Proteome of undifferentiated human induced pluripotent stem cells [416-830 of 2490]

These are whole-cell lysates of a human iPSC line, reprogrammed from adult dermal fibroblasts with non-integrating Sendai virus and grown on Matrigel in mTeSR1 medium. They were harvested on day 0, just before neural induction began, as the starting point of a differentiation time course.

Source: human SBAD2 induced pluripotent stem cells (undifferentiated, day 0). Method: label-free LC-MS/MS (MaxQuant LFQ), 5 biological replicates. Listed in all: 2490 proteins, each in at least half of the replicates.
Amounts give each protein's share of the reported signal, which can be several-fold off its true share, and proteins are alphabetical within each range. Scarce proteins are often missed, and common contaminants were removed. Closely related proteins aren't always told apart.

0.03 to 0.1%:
gene_name,accession,name
ACIN1,Q9UKV3,Apoptotic chromatin condensation inducer in the nucleus
ACO2,Q99798,"Aconitate hydratase, mitochondrial"
ACTR3,P61158,Actin-related protein 3
ADAR,P55265,Double-stranded RNA-specific adenosine deaminase
AKR1A1,P14550,Aldo-keto reductase family 1 member A1
AKR1B1,P15121,Aldo-keto reductase family 1 member B1
ALDH18A1,P54886,Delta-1-pyrroline-5-carboxylate synthase
ALDH7A1,P49419,Alpha-aminoadipic semialdehyde dehydrogenase
ANP32A,P39687,Acidic leucine-rich nuclear phosphoprotein 32 family member A
APOE,P02649,Apolipoprotein E
ARCN1,P48444,Coatomer subunit delta
ARHGDIA,P52565,Rho GDP-dissociation inhibitor 1
ATP5PO,P48047,"ATP synthase peripheral stalk subunit OSCP, mitochondrial"
ATXN2L,Q8WWM7,Ataxin-2-like protein
BUB3,O43684,Mitotic checkpoint protein BUB3
CBX5,P45973,Chromobox protein homolog 5
CCAR2,Q8N163,Cell cycle and apoptosis regulator protein 2
CDC37,Q16543,Hsp90 co-chaperone Cdc37
CNDP2,Q96KP4,Cytosolic non-specific dipeptidase
CNN3,Q15417,Calponin-3
COX4I1,P13073,"Cytochrome c oxidase subunit 4 isoform 1, mitochondrial"
CS,O75390,"Citrate synthase, mitochondrial"
CSRP2,Q16527,Cysteine and glycine-rich protein 2
CTNNB1,P35222,Catenin beta-1
CTNND1,O60716,Catenin delta-1
CTSD,P07339,Cathepsin D
CTTN,Q14247,Src substrate cortactin
CYP2S1,Q96SQ9,Cytochrome P450 2S1
DAZAP1,Q96EP5,DAZ-associated protein 1
DDX6,P26196,Probable ATP-dependent RNA helicase DDX6
DEK,P35659,Protein DEK
DPPA4,Q7L190,Developmental pluripotency-associated protein 4
DUT,P33316,"Deoxyuridine 5'-triphosphate nucleotidohydrolase, mitochondrial"
EIF1AX,P47813,"Eukaryotic translation initiation factor 1A, X-chromosomal"
EIF3B,P55884,Eukaryotic translation initiation factor 3 subunit B
EIF3I,Q13347,Eukaryotic translation initiation factor 3 subunit I
EIF3L,Q9Y262,Eukaryotic translation initiation factor 3 subunit L
EIF4H,Q15056,Eukaryotic translation initiation factor 4H
ELAVL1,Q15717,ELAV-like protein 1
ERP29,P30040,Endoplasmic reticulum resident protein 29
ETF1,P62495,Eukaryotic peptide chain release factor subunit 1
FBL,P22087,rRNA 2'-O-methyltransferase fibrillarin
FXR1,P51114,RNA-binding protein FXR1
G3BP2,Q9UN86,Ras GTPase-activating protein-binding protein 2
GCN1,Q92616,Stalled ribosome sensor GCN1
GFPT1,Q06210,Glutamine--fructose-6-phosphate aminotransferase [isomerizing] 1
GLO1,Q04760,Lactoylglutathione lyase
GLUD1/GLUD2,P00367,"Glutamate dehydrogenase 1, mitochondrial"
GNAI2,P04899,Guanine nucleotide-binding protein G(i) subunit alpha-2
GNB1,P62873,Guanine nucleotide-binding protein G(I)/G(S)/G(T) subunit beta-1
HDAC2,Q92769,Histone deacetylase 2
HDGF,P51858,Hepatoma-derived growth factor
HMGB2,P26583,High mobility group protein B2
HMGB3,O15347,High mobility group protein B3
HNRNPAB,Q99729,Heterogeneous nuclear ribonucleoprotein A/B
HNRNPDL,O14979,Heterogeneous nuclear ribonucleoprotein D-like
HNRNPUL1,Q9BUJ2,Heterogeneous nuclear ribonucleoprotein U-like protein 1
HSD17B10,Q99714,3-hydroxyacyl-CoA dehydrogenase type-2
HUWE1,Q7Z6Z7,E3 ubiquitin-protein ligase HUWE1
IARS1,P41252,"Isoleucine--tRNA ligase, cytoplasmic"
IQGAP1,P46940,Ras GTPase-activating-like protein IQGAP1
ISYNA1,Q9NPH2,Inositol-3-phosphate synthase 1
JPT1,Q9UK76,Jupiter microtubule associated homolog 1
JPT2,Q9H910,Jupiter microtubule associated homolog 2
KARS1,Q15046,Lysine--tRNA ligase
KRT19,P08727,"Keratin, type I cytoskeletal 19"
LMNA,P02545,Prelamin-A/C
LMNB2,Q03252,Lamin-B2
LTA4H,P09960,Leukotriene A-4 hydrolase
MARCKSL1,P49006,MARCKS-related protein
MARS1,P56192,"Methionine--tRNA ligase, cytoplasmic"
MAT2A,P31153,S-adenosylmethionine synthase isoform type-2
MYL12A/MYL12B,P19105,Myosin regulatory light chain 12A
NAP1L4,Q99733,Nucleosome assembly protein 1-like 4
NARS1,O43776,"Asparagine--tRNA ligase, cytoplasmic"
NME2/NME2P1,P22392,Nucleoside diphosphate kinase B
NPEPPS,P55786,Puromycin-sensitive aminopeptidase
NSFL1C,Q9UNZ2,NSFL1 cofactor p47
OAT,P04181,"Ornithine aminotransferase, mitochondrial"
PCNP,Q8WW12,PEST proteolytic signal-containing nuclear protein
PDCD6IP,Q8WUM4,Programmed cell death 6-interacting protein
PDHB,P11177,"Pyruvate dehydrogenase E1 component subunit beta, mitochondrial"
PDLIM1,O00151,PDZ and LIM domain protein 1
PLS3,P13797,Plastin-3
PNN,Q9H307,Pinin
PPA1,Q15181,Inorganic pyrophosphatase
PPM1G,O15355,Protein phosphatase 1G
PPP1CA,P62136,Serine/threonine-protein phosphatase PP1-alpha catalytic subunit
PRDX3,P30048,"Thioredoxin-dependent peroxide reductase, mitochondrial"
PRPF19,Q9UMS4,Pre-mRNA-processing factor 19
PRPS1,P60891,Ribose-phosphate pyrophosphokinase 1
PSMA6,P60900,Proteasome subunit alpha type-6
PSMB6,P28072,Proteasome subunit beta type-6
PSMB7,Q99436,Proteasome subunit beta type-7
PSMC3,P17980,26S proteasome regulatory subunit 6A
PSMD11,O00231,26S proteasome non-ATPase regulatory subunit 11
PSMD6,Q15008,26S proteasome non-ATPase regulatory subunit 6
PUF60,Q9UHX1,Poly(U)-binding-splicing factor PUF60
RAB11B/RAB11A,Q15907,Ras-related protein Rab-11B
RAB6A,P20340,Ras-related protein Rab-6A
RANBP2,P49792,E3 SUMO-protein ligase RanBP2
RARS1,P54136,"Arginine--tRNA ligase, cytoplasmic"
RBBP5,Q15291,Retinoblastoma-binding protein 5
RBM4,Q9BWF3,RNA-binding protein 4
RPA1,P27694,Replication protein A 70 kDa DNA-binding subunit
RPL24,P83731,Large ribosomal subunit protein eL24
RPL34,P49207,Large ribosomal subunit protein eL34
RPL36AL/RPL36A,Q969Q0,Ribosomal protein eL42-like
RPS15,P62841,Small ribosomal subunit protein uS19
RPS23,P62266,Small ribosomal subunit protein uS12
RPS24,P62847,Small ribosomal subunit protein eS24
RPS26/RPS26P11,P62854,Small ribosomal subunit protein eS26
RSL1D1,O76021,Ribosomal L1 domain-containing protein 1
RTCB,Q9Y3I0,RNA-splicing ligase RtcB homolog
SAFB,Q15424,Scaffold attachment factor B1
SEPTIN11,Q9NVA2,Septin-11
SLC16A1,P53985,Monocarboxylate transporter 1
SLC25A3,Q00325,Solute carrier family 25 member 3
SLC7A5,Q01650,Large neutral amino acids transporter small subunit 1
SMARCA5,O60264,SWI/SNF-related matrix-associated actin-dependent regulator of chromatin subfamily A member 5
SMC1A,Q14683,Structural maintenance of chromosomes protein 1A
SMC3,Q9UQE7,Structural maintenance of chromosomes protein 3
SNRPD3,P62318,Small nuclear ribonucleoprotein Sm D3
SNRPN/SNRPB,P63162,Small nuclear ribonucleoprotein-associated protein N
SNU13,P55769,NHP2-like protein 1
SRP14,P37108,Signal recognition particle 14 kDa protein
SRRT,Q9BXP5,Serrate RNA effector molecule homolog
SRSF6,Q13247,Serine/arginine-rich splicing factor 6
SRSF7,Q16629,Serine/arginine-rich splicing factor 7
SSBP1,Q04837,"Single-stranded DNA-binding protein, mitochondrial"
TCERG1,O14776,Transcription elongation regulator 1
TCOF1,Q13428,Treacle protein
THRAP3,Q9Y2W1,Thyroid hormone receptor-associated protein 3
TJP2,Q9UDY2,Tight junction protein 2
TLN1,Q9Y490,Talin-1
TOP2A,P11388,DNA topoisomerase 2-alpha
TPT1,P13693,Translationally-controlled tumor protein
TRAP1,Q12931,"Heat shock protein 75 kDa, mitochondrial"
TUBB8,Q3ZCM7,Tubulin beta-8 chain
U2AF2,P26368,Splicing factor U2AF 65 kDa subunit
UBA2,Q9UBT2,SUMO-activating enzyme subunit 2
UBAP2L,Q14157,Ubiquitin-associated protein 2-like
UGDH,O60701,UDP-glucose 6-dehydrogenase
UQCRC1,P31930,"Cytochrome b-c1 complex subunit 1, mitochondrial"
USO1,O60763,General vesicular transport factor p115
VARS1,P26640,Valine--tRNA ligase
VAT1,Q99536,Synaptic vesicle membrane protein VAT-1 homolog
WARS1,P23381,"Tryptophan--tRNA ligase, cytoplasmic"
YTHDF2,Q9Y5A9,YTH domain-containing family protein 2
ZFR,Q96KR1,Zinc finger RNA-binding protein
ZYX,Q15942,Zyxin

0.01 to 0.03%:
gene_name,accession,description
ABCE1,P61221,ATP-binding cassette sub-family E member 1
ABCF1,Q8NE71,ATP-binding cassette sub-family F member 1
ACAA2,P42765,"3-ketoacyl-CoA thiolase, mitochondrial"
ACACA,Q13085,Acetyl-CoA carboxylase 1
ACOT7,O00154,Cytosolic acyl coenzyme A thioester hydrolase
ACP1,P24666,Low molecular weight phosphotyrosine protein phosphatase
ACTL6A,O96019,Actin-like protein 6A
ACTR2,P61160,Actin-related protein 2
ADD1,P35611,Alpha-adducin
ADRM1,Q16186,Proteasomal ubiquitin receptor ADRM1
ADSS2,P30520,Adenylosuccinate synthetase isozyme 2
AHSA1,O95433,Activator of 90 kDa heat shock protein ATPase homolog 1
AIMP1,Q12904,Aminoacyl tRNA synthase complex-interacting multifunctional protein 1
ALDH2,P05091,"Aldehyde dehydrogenase, mitochondrial"
ALDH9A1,P49189,4-trimethylaminobutyraldehyde dehydrogenase
ALYREF,Q86V81,THO complex subunit 4
AP2A1,O95782,AP-2 complex subunit alpha-1
APEH,P13798,Acylamino-acid-releasing enzyme
API5,Q9BZZ5,Apoptosis inhibitor 5
APRT,P07741,Adenine phosphoribosyltransferase
ARF4,P18085,ADP-ribosylation factor 4
ARPC2,O15144,Actin-related protein 2/3 complex subunit 2
ARPC3,O15145,Actin-related protein 2/3 complex subunit 3
ASNS,P08243,Asparagine synthetase [glutamine-hydrolyzing]
ATP5F1C,P36542,"ATP synthase F(1) complex subunit gamma, mitochondrial"
ATP5PB,P24539,"ATP synthase peripheral stalk subunit b, mitochondrial"
ATP5PD,O75947,"ATP synthase peripheral stalk subunit d, mitochondrial"
ATP6V1A,P38606,V-type proton ATPase catalytic subunit A
BANF1,O75531,Barrier-to-autointegration factor
BAX,Q07812,Apoptosis regulator BAX
BCAP31,P51572,B-cell receptor-associated protein 31
BTF3,P20290,Transcription factor BTF3
BZW1,Q7L1Q6,eIF5-mimic protein 2
C1QBP,Q07021,"Complement component 1 Q subcomponent-binding protein, mitochondrial"
CALU,O43852,Calumenin
CAPZA1,P52907,F-actin-capping protein subunit alpha-1
CBR1,P16152,Carbonyl reductase [NADPH] 1
CBX1,P83916,Chromobox protein homolog 1
CDK1,P06493,Cyclin-dependent kinase 1
CDV3,Q9UKY7,Protein CDV3 homolog
CELF1,Q92879,CUGBP Elav-like family member 1
CGN,Q9P2M7,Cingulin
CHORDC1,Q9UHD1,Cysteine and histidine-rich domain-containing protein 1
CHTOP,Q9Y3Y2,Chromatin target of PRMT1 protein
CKAP5,Q14008,Cytoskeleton-associated protein 5
CLDN6,P56747,Claudin-6
CLTA,P09496,Clathrin light chain A
CNPY2,Q9Y2B0,Protein canopy homolog 2
COPA,P53621,Coatomer subunit alpha
COPB1,P53618,Coatomer subunit beta
COPB2,P35606,Coatomer subunit beta'
CORO1C,Q9ULV4,Coronin-1C
COTL1,Q14019,Coactosin-like protein
COX5A,P20674,"Cytochrome c oxidase subunit 5A, mitochondrial"
CPSF6,Q16630,Cleavage and polyadenylation specificity factor subunit 6
CRABP2,P29373,Cellular retinoic acid-binding protein 2
CRMP1,Q14194,Dihydropyrimidinase-related protein 1
CSNK2A1/CSNK2A3,P68400,Casein kinase II subunit alpha
CSNK2B,P67870,Casein kinase II subunit beta
CTBP2,P56545,C-terminal-binding protein 2
CTPS1,P17812,CTP synthase 1
CTSC,P53634,Dipeptidyl peptidase 1
CYCS,P99999,Cytochrome c
DBI,P07108,Acyl-CoA-binding protein
DDX19A,Q9NUU7,ATP-dependent RNA helicase DDX19A
DDX46,Q7L014,Probable ATP-dependent RNA helicase DDX46
DLD,P09622,"Dihydrolipoyl dehydrogenase, mitochondrial"
DNAJA2,O60884,DnaJ homolog subfamily A member 2
DNAJC7,Q99615,DnaJ homolog subfamily C member 7
DPP3,Q9NY33,Dipeptidyl peptidase 3
DPY30,Q9C005,Protein dpy-30 homolog
DSTN,P60981,Destrin
ECHS1,P30084,"Enoyl-CoA hydratase, mitochondrial"
ECPAS,Q5VYK3,Proteasome adapter and scaffold protein ECM29
EDF1,O60869,Endothelial differentiation-related factor 1
EIF2S1,P05198,Eukaryotic translation initiation factor 2 subunit 1
EIF2S2,P20042,Eukaryotic translation initiation factor 2 subunit 2
EIF3D,O15371,Eukaryotic translation initiation factor 3 subunit D
EIF3F,O00303,Eukaryotic translation initiation factor 3 subunit F
EIF3G,O75821,Eukaryotic translation initiation factor 3 subunit G
EIF4G2,P78344,Eukaryotic translation initiation factor 4 gamma 2
EIF6,P56537,Eukaryotic translation initiation factor 6
ELOB,Q15370,Elongin-B
ELOC,Q15369,Elongin-C
EPB41L2,O43491,Band 4.1-like protein 2
ERLIN2,O94905,Erlin-2
ESYT1,Q9BSJ8,Extended synaptotagmin-1
EWSR1,Q01844,RNA-binding protein EWS
FARSB,Q9NSD9,Phenylalanine--tRNA ligase beta subunit
FAU,P62861,Ubiquitin-like FUBI-ribosomal protein eS30 fusion protein
FDFT1,P37268,Squalene synthase
FDPS,P14324,Farnesyl pyrophosphate synthase
FEN1,P39748,Flap endonuclease 1
FERMT2,Q96AC1,Fermitin family homolog 2
FH,P07954,"Fumarate hydratase, mitochondrial"
FKBP10,Q96AY3,Peptidyl-prolyl cis-trans isomerase FKBP10
FKBP3,Q00688,Peptidyl-prolyl cis-trans isomerase FKBP3
FUBP3,Q96I24,Far upstream element-binding protein 3
GJA1,P17302,Gap junction alpha-1 protein
GLDC,P23378,"Glycine dehydrogenase (decarboxylating), mitochondrial"
GLOD4,Q9HC38,Glyoxalase domain-containing protein 4
GLRX3,O76003,Glutaredoxin-3
GNL3,Q9BVP2,Guanine nucleotide-binding protein-like 3
GOT1,P17174,"Aspartate aminotransferase, cytoplasmic"
GPC4,O75487,Glypican-4
GSPT1,P15170,Eukaryotic peptide chain release factor GTP-binding subunit ERF3A
H2BC21/H2BC3/H2BC17/…,Q16778,Histone H2B type 2-E
HADHA,P40939,"Trifunctional enzyme subunit alpha, mitochondrial"
HCFC1,P51610,Host cell factor 1
HDLBP,Q00341,Vigilin
HEATR1,Q9H583,HEAT repeat-containing protein 1
HINT1,P49773,Adenosine 5'-monophosphoramidase HINT1
HK2,P52789,Hexokinase-2
HMGA2,P52926,High mobility group protein HMGI-C
HNRNPUL2,Q1KMD3,Heterogeneous nuclear ribonucleoprotein U-like protein 2
IDH2,P48735,"Isocitrate dehydrogenase [NADP], mitochondrial"
IGF2BP2,Q9Y6M1,Insulin-like growth factor 2 mRNA-binding protein 2
IPO7,O95373,Importin-7
IPO9,Q96P70,Importin-9
ITGB1,P05556,Integrin beta-1
JUP,P14923,Junction plakoglobin
KIF5B,P33176,Kinesin-1 heavy chain
LARP1,Q6PKG0,La-related protein 1
LONP1,P36776,"Lon protease homolog, mitochondrial"
LRRC47,Q8N1G4,Leucine-rich repeat-containing protein 47
LSM6,P62312,U6 snRNA-associated Sm-like protein LSm6
LUC7L2,Q9Y383,Putative RNA-binding protein Luc7-like 2
MACF1,Q9UPN3,"Microtubule-actin cross-linking factor 1, isoforms 1/2/3/4/5"
MAGED2,Q9UNF1,Melanoma-associated antigen D2
MAGOHB,Q96A72,Protein mago nashi homolog 2
METAP2,P50579,Methionine aminopeptidase 2
MRTO4,Q9UKD2,mRNA turnover protein 4 homolog
MT1X,P80297,Metallothionein-1X
MTAP,Q13126,S-methyl-5'-thioadenosine phosphorylase
MTHFD1L,Q6UB35,"Monofunctional C1-tetrahydrofolate synthase, mitochondrial"
MTREX,P42285,Exosome RNA helicase MTR4
MYBBP1A,Q9BQG0,Myb-binding protein 1A
NAA15,Q9BXJ9,"N-alpha-acetyltransferase 15, NatA auxiliary subunit"
NDUFS1,P28331,"NADH-ubiquinone oxidoreductase 75 kDa subunit, mitochondrial"
NHERF1,O14745,Na(+)/H(+) exchange regulatory cofactor NHE-RF1
NLN,Q9BYT8,"Neurolysin, mitochondrial"
NOLC1,Q14978,Nucleolar and coiled-body phosphoprotein 1
NOP2,P46087,28S rRNA (cytosine(4447)-C(5))-methyltransferase
NOP56,O00567,Nucleolar protein 56
NOP58,Q9Y2X3,Nucleolar protein 58
NPC2,P61916,NPC intracellular cholesterol transporter 2
NSUN2,Q08J23,RNA cytosine C(5)-methyltransferase NSUN2
NUDT21,O43809,Cleavage and polyadenylation specificity factor subunit 5
OLA1,Q9NTK5,Obg-like ATPase 1
OTUB1,Q96FW1,Ubiquitin thioesterase OTUB1
PABPC4,Q13310,Polyadenylate-binding protein 4
PABPN1,Q86U42,Polyadenylate-binding protein 2
PAFAH1B1,P43034,Platelet-activating factor acetylhydrolase IB subunit beta
PAFAH1B3,Q15102,Platelet-activating factor acetylhydrolase IB subunit alpha1
PAK2,Q13177,Serine/threonine-protein kinase PAK 2
PAWR,Q96IZ0,PRKC apoptosis WT1 regulator protein
PDAP1,Q13442,28 kDa heat- and acid-stable phosphoprotein
PDHA1,P08559,"Pyruvate dehydrogenase E1 component subunit alpha, somatic form, mitochondrial"
PELP1,Q8IZL8,"Proline-, glutamic acid- and leucine-rich protein 1"
PFDN2,Q9UHV9,Prefoldin subunit 2
PFKP,Q01813,"ATP-dependent 6-phosphofructokinase, platelet type"
PLIN3,O60664,Perilipin-3
POU5F1,Q01860,"POU domain, class 5, transcription factor 1"
PPP2CA,P67775,Serine/threonine-protein phosphatase 2A catalytic subunit alpha isoform
PRDX4,Q13162,Peroxiredoxin-4
PRDX5,P30044,"Peroxiredoxin-5, mitochondrial"
PRRC2C,Q9Y520,Protein PRRC2C
PSMA3,P25788,Proteasome subunit alpha type-3
PSMB1,P20618,Proteasome subunit beta type-1
PSMB2,P49721,Proteasome subunit beta type-2
PSMB4,P28070,Proteasome subunit beta type-4
PSMC6,P62333,26S proteasome regulatory subunit 10B
PSMD12,O00232,26S proteasome non-ATPase regulatory subunit 12
PSMD13,Q9UNM6,26S proteasome non-ATPase regulatory subunit 13
PSMD14,O00487,26S proteasome non-ATPase regulatory subunit 14
PSMD3,O43242,26S proteasome non-ATPase regulatory subunit 3
PSMD4,P55036,26S proteasome non-ATPase regulatory subunit 4
PSME3,P61289,Proteasome activator complex subunit 3
PSPC1,Q8WXF1,Paraspeckle component 1
PTBP2,Q9UKA9,Polypyrimidine tract-binding protein 2
PYCR1,P32322,"Pyrroline-5-carboxylate reductase 1, mitochondrial"
QARS1,P47897,Glutamine--tRNA ligase
RAB10,P61026,Ras-related protein Rab-10
RAB1A,P62820,Ras-related protein Rab-1A
RAB7A,P51149,Ras-related protein Rab-7a
RAC1/RAC2,P63000,Ras-related C3 botulinum toxin substrate 1
RALY,Q9UKM9,RNA-binding protein Raly
RBM25,P49756,RNA-binding protein 25
RBM8A,Q9Y5S9,RNA-binding protein 8A
RCC1,P18754,Regulator of chromosome condensation
RCN1,Q15293,Reticulocalbin-1
RDX,P35241,Radixin
RHOA,P61586,Transforming protein RhoA
RPN2,P04844,Dolichyl-diphosphooligosaccharide--protein glycosyltransferase subunit 2
RPS10/RPS10P5,P46783,Small ribosomal subunit protein eS10
RTN4,Q9NQC3,Reticulon-4
SAE1,Q9UBE0,SUMO-activating enzyme subunit 1
SARS1,P49591,"Serine--tRNA ligase, cytoplasmic"
SDHA,P31040,"Succinate dehydrogenase [ubiquinone] flavoprotein subunit, mitochondrial"
SEC61A1,P61619,Protein transport protein Sec61 subunit alpha isoform 1
SEC61B,P60468,Protein transport protein Sec61 subunit beta
SEPHS1,P49903,"Selenide, water dikinase 1"
SF1,Q15637,Splicing factor 1
SF3A3,Q12874,Splicing factor 3A subunit 3
SKP1,P63208,S-phase kinase-associated protein 1
SLC25A1,P53007,"Tricarboxylate transport protein, mitochondrial"
SLC25A13,Q9UJS0,"Electrogenic aspartate/glutamate antiporter SLC25A13, mitochondrial"
SLC2A3/SLC2A14,P11169,"Solute carrier family 2, facilitated glucose transporter member 3"
SLIRP,Q9GZT3,"SRA stem-loop-interacting RNA-binding protein, mitochondrial"
SMC4,Q9NTJ3,Structural maintenance of chromosomes protein 4
SMS,P52788,Spermine synthase
SNRPA,P09012,U1 small nuclear ribonucleoprotein A
SNRPA1,P09661,U2 small nuclear ribonucleoprotein A'
SNRPF,P62306,Small nuclear ribonucleoprotein F
SNX2,O60749,Sorting nexin-2
SON,P18583,Protein SON
SORD,Q00796,Sorbitol dehydrogenase
SRI,P30626,Sorcin
SRP72,O76094,Signal recognition particle subunit SRP72
SRP9,P49458,Signal recognition particle 9 kDa protein
SRSF9,Q13242,Serine/arginine-rich splicing factor 9
STOML2,Q9UJZ1,"Stomatin-like protein 2, mitochondrial"
SUCLA2,Q9P2R7,"Succinate--CoA ligase [ADP-forming] subunit beta, mitochondrial"
SUGT1,Q9Y2Z0,Protein SGT1 homolog
SUMO1/SUMO1P1,P63165,Small ubiquitin-related modifier 1
TAGLN2,P37802,Transgelin-2
TCEA1,P23193,Transcription elongation factor A protein 1
TFRC,P02786,Transferrin receptor protein 1
TJP1,Q07157,Tight junction protein 1
TMED10,P49755,Transmembrane emp24 domain-containing protein 10
TMX1,Q9H3N1,Thioredoxin-related transmembrane protein 1
TNKS1BP1,Q9C0C2,182 kDa tankyrase-1-binding protein
TOMM22,Q9NS69,Mitochondrial import receptor subunit TOM22 homolog
TOP1,P11387,DNA topoisomerase 1
TPP2,P29144,Tripeptidyl-peptidase 2
TRA2B,P62995,Transformer-2 protein homolog beta
TRIM71,Q2Q1W2,E3 ubiquitin-protein ligase TRIM71
TTLL12,Q14166,Tubulin--tyrosine ligase-like protein 12
TTN,Q8WZ42,Titin
TUBA1A/TUBA3D/TUBA3C/…,Q71U36,Tubulin alpha-1A chain
TUBB3,Q13509,Tubulin beta-3 chain
TUBB6,Q9BUF5,Tubulin beta-6 chain
TXN,P10599,Thioredoxin
TXNL1,O43396,Thioredoxin-like protein 1
TXNRD1,Q16881,"Thioredoxin reductase 1, cytoplasmic"
U2AF1/U2AF1L4,Q01081,Splicing factor U2AF 35 kDa subunit
UBE2I,P63279,SUMO-conjugating enzyme UBC9
UBE2L3,P68036,Ubiquitin-conjugating enzyme E2 L3
UBE2V1,Q13404,Ubiquitin-conjugating enzyme E2 variant 1
UBR4,Q5T4S7,E3 ubiquitin-protein ligase UBR4
UGGT1,Q9NYU2,UDP-glucose:glycoprotein glucosyltransferase 1
UPF1,Q92900,Regulator of nonsense transcripts 1
UQCRC2,P22695,"Cytochrome b-c1 complex subunit 2, mitochondrial"
USP14,P54578,Ubiquitin carboxyl-terminal hydrolase 14
USP5,P45974,Ubiquitin carboxyl-terminal hydrolase 5
USP7,Q93009,Ubiquitin carboxyl-terminal hydrolase 7
USP9X,Q93008,Ubiquitin carboxyl-terminal hydrolase 9X
VASP,P50552,Vasodilator-stimulated phosphoprotein
VDAC3,Q9Y277,Non-selective voltage-gated ion channel VDAC3
VPS35,Q96QK1,Vacuolar protein sorting-associated protein 35
VSNL1,P62760,Visinin-like protein 1
WDR18,Q9BV38,WD repeat-containing protein 18
XPO5,Q9HAV4,Exportin-5
YBX3,P16989,Y-box-binding protein 3